== Fibronectin type 3 and ankyrin repeat domains 1 protein (Fank1), Rattus norvegicus ==

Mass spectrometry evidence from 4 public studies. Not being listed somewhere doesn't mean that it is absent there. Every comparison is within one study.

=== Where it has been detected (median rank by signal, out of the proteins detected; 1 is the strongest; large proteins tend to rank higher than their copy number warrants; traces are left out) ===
• spermatids: rank 1500 of 4200 (1 study)
• spermatocytes: rank 1900 of 4300 (1 study)
• testis: rank 1800 of 2900 (3 studies, 1600 to 2000)

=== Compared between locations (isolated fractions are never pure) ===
• testis vs liver, both fresh frozen — Rattus norvegicus — 14× lower (n=4)
• testis vs kidney — Rattus norvegicus — quantified only in testis (n=4)